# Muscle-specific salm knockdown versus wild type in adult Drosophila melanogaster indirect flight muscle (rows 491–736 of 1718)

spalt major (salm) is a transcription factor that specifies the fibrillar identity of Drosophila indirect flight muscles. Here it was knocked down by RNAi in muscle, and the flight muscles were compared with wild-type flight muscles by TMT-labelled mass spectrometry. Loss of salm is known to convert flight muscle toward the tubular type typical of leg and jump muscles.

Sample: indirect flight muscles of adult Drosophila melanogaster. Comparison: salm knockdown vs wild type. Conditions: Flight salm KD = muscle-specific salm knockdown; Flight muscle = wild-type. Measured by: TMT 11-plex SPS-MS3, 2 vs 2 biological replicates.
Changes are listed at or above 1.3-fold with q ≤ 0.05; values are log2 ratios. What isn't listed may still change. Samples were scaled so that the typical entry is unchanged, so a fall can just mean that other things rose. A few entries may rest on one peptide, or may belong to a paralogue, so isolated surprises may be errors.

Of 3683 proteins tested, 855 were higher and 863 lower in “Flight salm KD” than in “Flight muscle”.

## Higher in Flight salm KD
symbol,description,log2_fold_change,consistent_replicates
Scp1,GH15296p,+1.6,2/2
Akh-RA,IP01764p,+1.6,2/2
Hsp23,"Heat shock protein 23, isoform B",+1.6,2/2
Mcm6-RA,DNA helicase,+1.5,2/2
AnnX-RA,RT07313p,+1.5,2/2
CG17224,SD19372p,+1.5,2/2
Vinc,"Vinculin, isoform B",+1.5,2/2
Ect3,Beta-galactosidase,+1.5,2/2
Eb1,"Eb1, isoform E",+1.5,2/2
A0A1B2AIV9,GEO09472p1,+1.5,2/2
Obp56d,FI09203p,+1.5,2/2
Dmel\CG14933,GH09228p1,+1.5,2/2
CG10727,"Uncharacterized protein, isoform F",+1.5,2/2
Reg-5,"Rhythmically expressed gene 5, isoform B",+1.5,2/2
Mbs,Protein phosphatase 1 regulatory subunit 12B,+1.5,2/2
BG:DS01759.2,"Uncharacterized protein, isoform A",+1.5,2/2
BEST:CK00246,Novel acetylcholine receptor chaperone,+1.5,2/2
eIF3j,Eukaryotic translation initiation factor 3 subunit J,+1.5,2/2
Dmel\CG31717,AT30094p,+1.5,2/2
CG30279,GH11358p,+1.5,2/2
Lsp1-gamma,Larval serum protein 1 gamma,+1.5,2/2
NimB5,IP09831p,+1.5,2/2
FER,Tyrosine-protein kinase,+1.5,2/2
CG8793-RA,RE63961p,+1.5,2/2
ct,Homeobox protein cut-like,+1.5,2/2
SCCRO4,Defective in cullin neddylation protein,+1.5,2/2
tral,"Trailer hitch, isoform D",+1.5,2/2
Srg1,GEO12018p1,+1.5,2/2
NimB2,HL01444p,+1.5,2/2
Dmel\CG8539,FI17864p1,+1.5,2/2
CG5740,"Uncharacterized protein, isoform B",+1.5,2/2
dp22,PRA1 family protein,+1.5,2/2
BcDNA:RE18604,"Uncharacterized protein, isoform J",+1.5,2/2
Dmel\CG8507,LD29322p,+1.5,2/2
A0A1B2AJ59,GEO10156p1,+1.5,2/2
Vps2,RH72336p,+1.5,2/2
MICU3,RH09265p,+1.5,2/2
Bap170,BcDNA.GH12174,+1.5,2/2
Stim-RA,HL01465p,+1.5,2/2
BcDNA:RE63063,GEO12576p1,+1.5,2/2
Nmda1,GH11283p,+1.5,2/2
CG1672,Phospholipase A2,+1.5,2/2
Dmel\CG1890,Tubulin-specific chaperone A,+1.5,2/2
ringer,"Ringmaker, isoform B",+1.5,2/2
Sra-1-RA,FI23909p1,+1.5,2/2
Ilk,"Integrin linked kinase, isoform A",+1.4,2/2
rdog,LD17001p,+1.4,2/2
shrb,Charged multivesicular body protein 4,+1.4,2/2
Spn88Eb,CG6687 protein,+1.4,2/2
Dmel\CG5726,RE28271p,+1.4,2/2
ssx,EG:132E8.1 protein,+1.4,2/2
fne,"Found in neurons, isoform A",+1.4,2/2
CG9216,"Uncharacterized protein, isoform F",+1.4,2/2
sda,AT30002p,+1.4,2/2
hts,"Hu li tai shao, isoform O",+1.4,2/2
Gel,"Gelsolin, isoform J",+1.4,2/2
Dmel\CG3505,CLIP domain-containing serine protease,+1.4,2/2
Mical,"Molecule interacting with CasL, isoform K",+1.4,2/2
Dmel\CG1943,GEO05313p1,+1.4,2/2
Mhcl,"Myosin heavy chain-like, isoform B",+1.4,2/2
l(1)G0193,"Lethal (1) G0193, isoform B",+1.4,2/2
CG17108,GH24939p,+1.4,2/2
Dmel\CG15040,Uncharacterized protein,+1.4,2/2
Idgf3,"Imaginal disc growth factor 3, isoform D",+1.4,2/2
cpb,F-actin-capping protein subunit beta,+1.4,2/2
cindr,"CIN85 and CD2AP related, isoform E",+1.4,2/2
ltl,FI03225p,+1.4,2/2
Lnpk,Endoplasmic reticulum junction formation protein lunapark,+1.4,2/2
Usp2,"Ubiquitin specific protease 2, isoform H",+1.4,2/2
AAF46535,GH05177p,+1.4,2/2
Eaat2,Amino acid transporter,+1.4,2/2
trio,GH01987p,+1.4,2/2
A0A1B2AKQ4,GEO10457p1,+1.4,2/2
ics,"Icarus, isoform A",+1.4,2/2
ERp60,Protein disulfide-isomerase,+1.4,2/2
Dmel\CG17739,Spondin-1,+1.4,2/2
Slik,"Sterile20-like kinase, isoform A",+1.4,2/2
p24-1,"P24-related-1, isoform A",+1.4,2/2
A0A1B2AIX7,GEO04306p1,+1.4,2/2
Q9TWZ1,Protein disulfide-isomerase,+1.4,2/2
CG6367,CG6367,+1.4,2/2
Pfdn2,"Prefoldin 2, isoform B",+1.4,2/2
Crtc,"CREB-regulated transcription coactivator, isoform A",+1.3,2/2
Spase22-23,Signal peptidase complex subunit 3,+1.3,2/2
ERp44,"Endoplasmic reticulum protein 44, isoform A",+1.3,2/2
SP6,,+1.3,2/2
Dmel\CG16713,RH15675p,+1.3,2/2
CG2224,AT31826p,+1.3,2/2
Nf1,"Neurofibromin 1, isoform E",+1.3,2/2
GC1,"Glutamate carrier 1, isoform A",+1.3,2/2
Dmel\CG15347,RH03540p,+1.3,2/2
GstD10,"Glutathione S transferase D10, isoform A",+1.3,2/2
cin,Cinnamon,+1.3,2/2
Spn42De,RE02548p,+1.3,2/2
pros,"Prospero, isoform I",+1.3,2/2
Nepl15,FI07649p,+1.3,2/2
eIF4E1,"Eukaryotic translation initiation factor 4E1, isoform H",+1.3,2/2
mtd,Oxidation resistance protein 1,+1.3,2/2
CG9917-RA,GM03616p,+1.3,2/2
Glt,"Glutactin, isoform D",+1.3,2/2
BomBc3,"Bomanin bicipital 3, isoform A",+1.3,2/2
sw-RK,RH20911p,+1.3,2/2
Stam,Jak pathway signal transduction adaptor molecule,+1.3,2/2
CG17618,"Uncharacterized protein, isoform D",+1.3,2/2
SsRbeta,Translocon-associated protein subunit beta,+1.3,2/2
EMC8-9,SD01117p,+1.3,2/2
CG7656,GH23746p,+1.3,2/2
Capr,"Caprin, isoform B",+1.3,2/2
cv-d,Crossveinless d,+1.3,2/2
Gtp-bp-RA,FI05231p,+1.3,2/2
Shc,RH57813p,+1.3,2/2
CG17593,PAT complex subunit CCDC47,+1.3,2/2
l(2)k04810,lysozyme,+1.3,2/2
Tap42,LD07294p,+1.3,2/2
Not3,"CCR4-NOT transcription complex subunit 3, isoform A",+1.3,2/2
Dmel\CG10799,IP16508p,+1.3,2/2
bou,UPAR/Ly6 domain-containing protein bou,+1.3,2/2
e(r),Protein enhancer of rudimentary,+1.3,2/2
Epg5,"Ectopic P-granules autophagy protein 5, isoform D",+1.3,2/2
CYLD,"Cylindromatosis, isoform B",+1.3,2/2
Tapdelta,Translocon-associated protein subunit delta,+1.3,2/2
Jon65Aiv,Jonah 65Aiv,+1.3,2/2
Polr2A,DNA-directed RNA polymerase II subunit RPB1,+1.3,2/2

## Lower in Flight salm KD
symbol,protein_name,log2_fold_change,consistent_replicates
AGBE,"1,4-Alpha-Glucan branching enzyme",-1.6,2/2
Coq3,SD02225p,-1.6,2/2
Lcp65Ac,Cuticle protein DCP2,-1.6,2/2
His2A:CG33859,Histone H2A,-1.6,2/2
pot,GH09980p,-1.6,2/2
Dmel\CG11686,GEO11419p1,-1.6,2/2
Dmel\CG13841,GEO02312p1,-1.6,2/2
RFeSP-RA,FI20123p1,-1.6,2/2
HDC00195,HDC00195,-1.6,2/2
Cyp4e2,"Cytochrome P450-4e2, isoform B",-1.6,2/2
ND-AGGG,GEO11417p1,-1.5,2/2
UQCR-C2,AT02348p,-1.5,2/2
CG40451-RA,MIP28909p,-1.5,2/2
HDC07436,HDC07436,-1.5,2/2
BcDNA:LP07417,LP07417p,-1.5,2/2
DNAlig3,DNA ligase,-1.5,2/2
Cpr66Cb,Cuticular protein 66Cb,-1.5,2/2
Pdhb,"Pyruvate dehydrogenase E1 component subunit beta, mitochondrial",-1.5,2/2
Hex-A,Phosphotransferase,-1.5,2/2
MRP,"Multidrug-Resistance like protein 1, isoform A",-1.5,2/2
Dmel\CG13018,Cytochrome c oxidase assembly factor 5,-1.5,2/2
RFeSP,"Cytochrome b-c1 complex subunit Rieske, mitochondrial",-1.5,2/2
CG30493-RB,Ubiquinone biosynthesis protein,-1.5,2/2
Acsl,"Acyl-CoA synthetase long-chain, isoform C",-1.5,2/2
CG30491;CG30495,NADP-retinol dehydrogenase,-1.5,2/2
Dmel\CG31278,Peptide deformylase,-1.5,2/2
Dmel\CG13031,Uncharacterized protein,-1.5,2/2
Dmel\CG17996,COX assembly mitochondrial protein,-1.5,2/2
Drsl4,Dro4 protein,-1.5,2/2
UQCR-C1,Mitochondrial-processing peptidase subunit beta,-1.5,2/2
Gat,Transporter,-1.5,2/2
CG32174-RC,"Ubiquinone biosynthesis protein COQ4 homolog, mitochondrial",-1.5,2/2
Coq7,"5-demethoxyubiquinone hydroxylase, mitochondrial",-1.5,2/2
RagA-B,GH04846p,-1.5,2/2
Dmel\CG42497,GEO02620p1,-1.5,2/2
Dmel\CG5028,"Isocitrate dehydrogenase (NAD(+)) 3 non-catalytic subunit gamma, isoform D",-1.5,2/2
Rrp47,Nuclear nucleic acid-binding protein C1D,-1.5,2/2
CG15003,IP11796p,-1.5,2/2
HDC16354,HDC16354,-1.5,2/2
CG32026-RA,"Probable isocitrate dehydrogenase [NAD] subunit alpha, mitochondrial",-1.5,2/2
CG14896,Titin,-1.5,2/2
Tsp66E,Tetraspanin,-1.5,2/2
Uros1,Uroporphyrinogen-III synthase,-1.5,2/2
Tsp3A,Tetraspanin,-1.5,2/2
Dmel\CG15456,Migration and invasion enhancer 1,-1.5,2/2
Gmd-RA,"GDP-mannose 4,6 dehydratase",-1.5,2/2
CG12605-RC,AT29702p,-1.5,2/2
Idh3b,Isocitric dehydrogenase subunit beta,-1.5,2/2
Mdh2,"Malate dehydrogenase, mitochondrial",-1.5,2/2
tbrd-2,IP14655p,-1.5,2/2
Dlat,dihydrolipoyllysine-residue acetyltransferase,-1.5,2/2
RpS13,Small ribosomal subunit protein uS15,-1.4,2/2
l(2)not-RA,,-1.4,2/2
Hmbs,hydroxymethylbilane synthase,-1.4,2/2
Vajk3,HL02234p,-1.4,2/2
ND-13A,"NADH dehydrogenase [ubiquinone] iron-sulfur protein 6, mitochondrial",-1.4,2/2
BcDNA.GH06717,Oligopeptide transporter 1,-1.4,2/2
CG5135,GH10523p,-1.4,2/2
Zasp52,"Z band alternatively spliced PDZ-motif protein 52, isoform Q",-1.4,2/2
ND-30,"NADH dehydrogenase [ubiquinone] iron-sulfur protein 3, mitochondrial",-1.4,2/2
Dmel\CG11147,RH61964p,-1.4,2/2
ND-B14.5A,EG:152A3.7 protein,-1.4,2/2
CG5261,CG5261,-1.4,2/2
Dmel\CG16813,RT10714p,-1.4,2/2
UGP,UTP--glucose-1-phosphate uridylyltransferase,-1.4,2/2
CG5414-RA,MIP10137p,-1.4,2/2
Ent2,"Equilibrative nucleoside transporter 2, isoform A",-1.4,2/2
Ugt49C1,UDP-glucuronosyltransferase,-1.4,2/2
Dmel\CG15908,Synaptic plasticity regulator PANTS,-1.4,2/2
Dmel\CG5500,RE49565p,-1.4,2/2
Dmel\CG3803,RE54691p,-1.4,2/2
ND-B18,NADH dehydrogenase [ubiquinone] 1 beta subcomplex subunit 7,-1.4,2/2
Mdr65,ABC-type xenobiotic transporter,-1.4,2/2
blp,"Black pearl, isoform B",-1.4,2/2
Dmel\CG32195,"Uncharacterized protein, isoform A",-1.4,2/2
ND-MLRQ,GEO09626p1,-1.4,2/2
Dmel\CG10731,"Uncharacterized protein, isoform B",-1.4,2/2
gry,Trafficking protein particle complex subunit 11,-1.4,2/2
Dmel\CG13048,"Uncharacterized protein, isoform A",-1.4,2/2
Pmi,GH14535p2,-1.4,2/2
Or42b,Odorant receptor,-1.4,2/2
Samuel,Middleman of seventy-eight signaling,-1.4,2/2
CG33085,"Uncharacterized protein, isoform A",-1.4,2/2
Ns4,Guanine nucleotide-binding protein-like 1,-1.4,2/2
Pbgs,Delta-aminolevulinic acid dehydratase,-1.4,2/2
BcDNA:RH62365,acylphosphatase,-1.4,2/2
CSN7-RA,FI20803p1,-1.4,2/2
cu,Nocturnin,-1.4,2/2
BcDNA:RH34302,GEO09602p1,-1.4,2/2
YME1L,ATP-dependent zinc metalloprotease YME1L,-1.4,2/2
A0A1B2AJ92,MICOS complex subunit MIC13,-1.4,2/2
COX7B,RH19679p,-1.4,2/2
Pss,Phosphatidylserine synthase,-1.4,2/2
CG15893,"Uncharacterized protein, isoform B",-1.4,2/2
Afg3l2,"AFG3 like matrix AAA peptidase subunit 2, isoform A",-1.4,2/2
ND-15,"NADH dehydrogenase (Ubiquinone) 15 kDa subunit, isoform H",-1.4,2/2
mRpS33,Small ribosomal subunit protein mS33,-1.4,2/2
ND-B14,"NADH dehydrogenase (Ubiquinone) B14 subunit, isoform A",-1.4,2/2
CG6255,Succinate--CoA ligase,-1.4,2/2
COX5B,RH49324p,-1.4,2/2
COX8,"Cytochrome c oxidase subunit 8, isoform A",-1.4,2/2
CheA87a,Chemosensory protein A 87a,-1.4,2/2
obst-A,LD43683p,-1.4,2/2
Dmel\CG6321,LD15494p,-1.4,2/2
Dmel\CG8613,RE10908p,-1.4,2/2
Pdha,Pyruvate dehydrogenase E1 component subunit alpha,-1.4,2/2
Oscp,Oligomycin sensitivity conferral protein,-1.4,2/2
CG13627,RE32656p,-1.4,2/2
ND-51L2,"NADH dehydrogenase (Ubiquinone) 51 kDa subunit-like 2, isoform A",-1.4,2/2
CG31159-RA,RH61333p1,-1.4,2/2
Pex6,"Peroxin 6, isoform D",-1.4,2/2
Dmel\CG8303,Fatty acyl-CoA reductase,-1.4,2/2
CG10340,GM04207p,-1.3,2/2
mRpL17,Large ribosomal subunit protein bL17m,-1.3,2/2
mRpS11,Mitochondrial ribosomal protein S11,-1.3,2/2
CG1647,LD48053p,-1.3,2/2
Q8MSE0,GM32035p,-1.3,2/2
ogre,Innexin,-1.3,2/2
Romo1,,-1.3,2/2
Axs-RB,Anoctamin,-1.3,2/2
Uqcc1,Ubiquinol-cytochrome c reductase complex assembly factor 1,-1.3,2/2
CT34370,LD29159p,-1.3,2/2
Updo,Uroporphyrinogen decarboxylase,-1.3,2/2